**CG9531 – CG9531, isoform A in Drosophila melanogaster**

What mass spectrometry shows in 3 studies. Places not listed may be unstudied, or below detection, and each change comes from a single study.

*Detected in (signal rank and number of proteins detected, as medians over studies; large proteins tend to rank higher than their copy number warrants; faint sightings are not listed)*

  whole body	#1400 of 3100 (1 study)
  head	#2200 of 5300 (1 study)
  S2R+ cells	#2800 of 4200 (1 study)